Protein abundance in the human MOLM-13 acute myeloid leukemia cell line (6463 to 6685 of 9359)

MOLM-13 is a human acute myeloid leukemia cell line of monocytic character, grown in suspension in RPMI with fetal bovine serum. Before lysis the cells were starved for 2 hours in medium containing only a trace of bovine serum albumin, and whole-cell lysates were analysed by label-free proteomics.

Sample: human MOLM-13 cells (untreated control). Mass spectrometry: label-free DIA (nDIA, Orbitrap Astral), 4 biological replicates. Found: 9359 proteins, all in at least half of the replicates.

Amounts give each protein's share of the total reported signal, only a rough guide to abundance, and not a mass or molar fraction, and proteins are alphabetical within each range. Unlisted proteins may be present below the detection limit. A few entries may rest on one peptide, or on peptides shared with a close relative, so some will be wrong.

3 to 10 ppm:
Gene,Protein name
ABRAXAS1,BRCA1-A complex subunit Abraxas 1
ACAP1,"Arf-GAP with coiled-coil, ANK repeat and PH domain-containing protein 1"
ACOT11,Acyl-coenzyme A thioesterase 11
ACP3,Prostatic acid phosphatase
AEBP2,Zinc finger protein AEBP2
AFF4,AF4/FMR2 family member 4
AHDC1,Transcription factor Gibbin
AKAP10,"A-kinase anchor protein 10, mitochondrial"
AKAP11,A-kinase anchor protein 11
AMMECR1,Nuclear protein AMMECR1
APC,Adenomatous polyposis coli protein
APEX2,DNA-(apurinic or apyrimidinic site) endonuclease 2
APH1B,Gamma-secretase subunit APH-1B
ASB1,Ankyrin repeat and SOCS box protein 1
ASB6,Ankyrin repeat and SOCS box protein 6
ASXL1,Polycomb group protein ASXL1
ATF6B,Cyclic AMP-dependent transcription factor ATF-6 beta
ATG4C,Cysteine protease ATG4C
ATN1,Atrophin-1
ATXN1,Ataxin-1
AUTS2,Autism susceptibility gene 2 protein
BAP1,Ubiquitin carboxyl-terminal hydrolase BAP1
BARD1,BRCA1-associated RING domain protein 1
BAZ2B,Bromodomain adjacent to zinc finger domain protein 2B
BBIP1,BBSome-interacting protein 1
BBX,HMG box transcription factor BBX
BCOR,BCL-6 corepressor
BORCS8,BLOC-1-related complex subunit 8
BRMS1,Breast cancer metastasis-suppressor 1
BSDC1,BSD domain-containing protein 1
BSPRY,B box and SPRY domain-containing protein
BTRC,F-box/WD repeat-containing protein 1A
C15orf40,UPF0235 protein C15orf40
C19orf47,Uncharacterized protein C19orf47
C1GALT1C1,C1GALT1-specific chaperone 1
C1orf50,Uncharacterized protein C1orf50
CACUL1,CDK2-associated and cullin domain-containing protein 1
CALCOCO1,Calcium-binding and coiled-coil domain-containing protein 1
CCDC28A,Coiled-coil domain-containing protein 28A
CCNL2,Cyclin-L2
CCP110,Centriolar coiled-coil protein of 110 kDa
CD1D,Antigen-presenting glycoprotein CD1d
CDC42EP3,Cdc42 effector protein 3
CDK5RAP2,CDK5 regulatory subunit-associated protein 2
CENPK,Centromere protein K
CENPL,Centromere protein L
CEP135,Centrosomal protein of 135 kDa
CFAP36,Cilia- and flagella-associated protein 36
CHCHD5,Coiled-coil-helix-coiled-coil-helix domain-containing protein 5
CLYBL,"Citramalyl-CoA lyase, mitochondrial"
COA8,Cytochrome c oxidase assembly factor 8
COMTD1,Catechol O-methyltransferase domain-containing protein 1
COQ4,"Ubiquinone biosynthesis protein COQ4 homolog, mitochondrial"
CSNK1G2,Casein kinase I isoform gamma-2
CTNNBIP1,Beta-catenin-interacting protein 1
CUX2,Homeobox protein cut-like 2
DDX11,ATP-dependent DNA helicase DDX11
DHRS11,Dehydrogenase/reductase SDR family member 11
DHX32,Putative pre-mRNA-splicing factor ATP-dependent RNA helicase DHX32
DNAAF2,Protein kintoun
DNAH12,Dynein axonemal heavy chain 12
DPY19L3,Protein C-mannosyl-transferase DPY19L3
DUSP11,RNA/RNP complex-1-interacting phosphatase
DVL3,Segment polarity protein dishevelled homolog DVL-3
DYNC2I2,Cytoplasmic dynein 2 intermediate chain 2
ESPL1,Separin
EXD2,Exonuclease 3'-5' domain-containing protein 2
EXT2,Exostosin-2
F8A1,40-kDa huntingtin-associated protein
FAM241A,Uncharacterized protein FAM241A
FAM76B,Protein FAM76B
FANCB,Fanconi anemia group B protein
FARP2,"FERM, ARHGEF and pleckstrin domain-containing protein 2"
FBXL8,F-box/LRR-repeat protein 8
FBXO28,F-box only protein 28
FCGR2C,Low affinity immunoglobulin gamma Fc region receptor II-c
FEM1B,Protein fem-1 homolog B
FGD1,"FYVE, RhoGEF and PH domain-containing protein 1"
FHL3,Four and a half LIM domains protein 3
FIG4,Polyphosphoinositide phosphatase
FKBP14,Peptidyl-prolyl cis-trans isomerase FKBP14
FUT8,"Alpha-(1,6)-fucosyltransferase"
GDPGP1,GDP-D-glucose phosphorylase 1
GOLGA8DP,Putative golgin subfamily A member 8D
GPATCH3,G patch domain-containing protein 3
GPS2,G protein pathway suppressor 2
HELB,DNA helicase B
HEMK2,Methyltransferase HEMK2
HMGCR,3-hydroxy-3-methylglutaryl-coenzyme A reductase
HMGXB4,HMG domain-containing protein 4
HTRA3,Serine protease HTRA3
ICAM1,Intercellular adhesion molecule 1
ICOSLG,ICOS ligand
IFIH1,Interferon-induced helicase C domain-containing protein 1
INO80E,INO80 complex subunit E
INPP1,Inositol polyphosphate 1-phosphatase
IRF2,Interferon regulatory factor 2
ITGAM,Integrin alpha-M
JMJD4,2-oxoglutarate and iron-dependent oxygenase JMJD4
JMJD8,JmjC domain-containing protein 8
KCTD5,BTB/POZ domain-containing protein KCTD5
KDM6A,Lysine-specific demethylase 6A
KLHL9,Kelch-like protein 9
KMT2C,Histone-lysine N-methyltransferase 2C
KYNU,Kynureninase
LAMA4,Laminin subunit alpha-4
LHPP,Phospholysine phosphohistidine inorganic pyrophosphate phosphatase
LILRB2,Leukocyte immunoglobulin-like receptor subfamily B member 2
LIN52,Protein lin-52 homolog
LMBRD2,G-protein coupled receptor-associated protein LMBRD2
MAD2L2,Mitotic spindle assembly checkpoint protein MAD2B
MAPK9,Mitogen-activated protein kinase 9
MAST1,Microtubule-associated serine/threonine-protein kinase 1
MASTL,Serine/threonine-protein kinase greatwall
MCM9,DNA helicase MCM9
MED13,Mediator of RNA polymerase II transcription subunit 13
MED28,Mediator of RNA polymerase II transcription subunit 28
MFNG,"Beta-1,3-N-acetylglucosaminyltransferase manic fringe"
MINDY1,Ubiquitin carboxyl-terminal hydrolase MINDY-1
MNT,Max-binding protein MNT
MRPL42,Large ribosomal subunit protein mL42
MSL2,E3 ubiquitin-protein ligase MSL2
MSL3,MSL complex subunit 3
MTCL2,Microtubule cross-linking factor 2
MYSM1,Deubiquitinase MYSM1
NAAA,N-acylethanolamine-hydrolyzing acid amidase
NABP2,SOSS complex subunit B1
NADK,NAD kinase
NCOA3,Nuclear receptor coactivator 3
NUBPL,Iron-sulfur cluster transfer protein NUBPL
NUDT18,8-oxo-dGDP phosphatase NUDT18
NUDT6,Nucleoside diphosphate-linked moiety X motif 6
OGFOD2,2-oxoglutarate and iron-dependent oxygenase domain-containing protein 2
OTUB2,Ubiquitin thioesterase OTUB2
PAAT,ATPase PAAT
PARP9,Protein mono-ADP-ribosyltransferase PARP9
PBX1,Pre-B-cell leukemia transcription factor 1
PGS1,"CDP-diacylglycerol--glycerol-3-phosphate 3-phosphatidyltransferase, mitochondrial"
PLAU,Urokinase-type plasminogen activator
PLCH2,"1-phosphatidylinositol 4,5-bisphosphate phosphodiesterase eta-2"
PLEKHG3,Pleckstrin homology domain-containing family G member 3
POC1A,POC1 centriolar protein homolog A
POMGNT1,"Protein O-linked-mannose beta-1,2-N-acetylglucosaminyltransferase 1"
PPP1R13B,Apoptosis-stimulating of p53 protein 1
PRKD3,Serine/threonine-protein kinase D3
PROSER2,Proline and serine-rich protein 2
PSEN1,Presenilin-1
PSMC3IP,Homologous-pairing protein 2 homolog
PUS3,tRNA pseudouridine(38/39) synthase
PWWP3A,PWWP domain-containing DNA repair factor 3A
PYHIN1,Pyrin and HIN domain-containing protein 1
RAB1C,Putative Ras-related protein Rab-1C
RAB5IF,GEL complex subunit OPTI
RAD17,Cell cycle checkpoint protein RAD17
RAD9A,Cell cycle checkpoint control protein RAD9A
RBM23,Probable RNA-binding protein 23
RNFT1,E3 ubiquitin-protein ligase RNFT1
RPAIN,RPA-interacting protein
RPL26L1,Ribosomal protein uL24-like
RPP21,Ribonuclease P protein subunit p21
SAMD9L,Sterile alpha motif domain-containing protein 9-like
SCAP,Sterol regulatory element-binding protein cleavage-activating protein
SDHAF2,"Succinate dehydrogenase assembly factor 2, mitochondrial"
SENP8,Sentrin-specific protease 8
SERPINB2,Plasminogen activator inhibitor 2
SIK3,Serine/threonine-protein kinase SIK3
SIKE1,Suppressor of IKBKE 1
SIN3B,Paired amphipathic helix protein Sin3b
SLC12A6,Solute carrier family 12 member 6
SLC25A23,Mitochondrial adenyl nucleotide antiporter SLC25A23
SLC29A2,Equilibrative nucleoside transporter 2
SLC2A5,"Solute carrier family 2, facilitated glucose transporter member 5"
SLC38A9,Neutral amino acid transporter 9
SMDT1,"Essential MCU regulator, mitochondrial"
SMPD1,Sphingomyelin phosphodiesterase
SMYD2,N-lysine methyltransferase SMYD2
SNX10,Sorting nexin-10
SP1,Transcription factor Sp1
SRC,Proto-oncogene tyrosine-protein kinase Src
ST7,Suppressor of tumorigenicity 7 protein
STAT4,Signal transducer and activator of transcription 4
STK11,Serine/threonine-protein kinase STK11
STK17B,Serine/threonine-protein kinase 17B
TAF5L,TAF5-like RNA polymerase II p300/CBP-associated factor-associated factor 65 kDa subunit 5L
TAF9B,Transcription initiation factor TFIID subunit 9B
TBC1D8B,TBC1 domain family member 8B
TEP1,Telomerase protein component 1
TGFBR1,TGF-beta receptor type-1
THEMIS2,Protein THEMIS2
TICRR,Treslin
TMBIM1,Protein lifeguard 3
TMC8,Transmembrane channel-like protein 8
TMEM120A,Transmembrane protein 120A
TMTC1,Protein O-mannosyl-transferase TMTC1
TPSB2/TPSAB1,Tryptase beta-2
TRERF1,Transcriptional-regulating factor 1
TREX1,Three-prime repair exonuclease 1
TRIM13,E3 ubiquitin-protein ligase TRIM13
TRIOBP,TRIO and F-actin-binding protein
TRIT1,tRNA dimethylallyltransferase
TRMT10A,tRNA methyltransferase 10 homolog A
TRNAU1AP,tRNA selenocysteine 1-associated protein 1
TUT4,Terminal uridylyltransferase 4
TVP23C,Golgi apparatus membrane protein TVP23 homolog C
TXNDC15,Thioredoxin domain-containing protein 15
UBN2,Ubinuclein-2
UGCG,Ceramide glucosyltransferase
VAMP5,Vesicle-associated membrane protein 5
VHL,von Hippel-Lindau disease tumor suppressor
VLDLR,Very low-density lipoprotein receptor
WDR19,WD repeat-containing protein 19
WDR59,GATOR2 complex protein WDR59
WNT3/WNT3A,Proto-oncogene Wnt-3
WRAP73,WD repeat-containing protein WRAP73
XAF1,XIAP-associated factor 1
ZBTB43,Zinc finger and BTB domain-containing protein 43
ZCCHC4,rRNA N(6)-adenosine-methyltransferase ZCCHC4
ZFYVE26,Zinc finger FYVE domain-containing protein 26
ZNF101,Zinc finger protein 101
ZNF24,Zinc finger protein 24
ZNF451,E3 SUMO-protein ligase ZNF451
ZNF521,Zinc finger protein 521
ZNF777,Zinc finger protein 777